Title: STAS domain-containing protein (PA2797), Pseudomonas aeruginosa

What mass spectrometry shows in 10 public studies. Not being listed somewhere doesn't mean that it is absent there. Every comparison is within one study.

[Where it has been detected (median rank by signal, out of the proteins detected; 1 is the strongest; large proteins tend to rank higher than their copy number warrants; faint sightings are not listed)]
cultured cells | no. 1100 of 3300 (7 studies, 580 to 1900)
cultured cells (Pseudomonas aeruginosa with Pseudomonas phage WCHPA-P1) | no. 1200 of 3400 (1 study)
cultured cells (Pseudomonas aeruginosa with Pseudomonas phage phiKZ) | no. 1700 of 3000 (2 studies, 1500 to 1900)
intracellular in epithelial cells (Pseudomonas aeruginosa with Homo sapiens) | no. 2600 of 4200 (1 study)

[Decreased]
carbenicillin (4 h) vs untreated 4 h control [Pseudomonas aeruginosa clinical isolate LESB58 grown in cation-adjusted Mueller-Hinton broth]: 1.5-fold (n=4)

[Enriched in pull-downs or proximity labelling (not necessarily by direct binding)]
heme probe IW02 vs DMSO [probe-labelled, biotin-enriched proteins from Pseudomonas aeruginosa PAO1 cells]: 4.4-fold (n=4)
100 µM D3 probe enrichment vs DMSO [streptavidin enrichments of D3 probe-labelled proteins from Pseudomonas aeruginosa PAO1 cells]: 2.3-fold (n=4)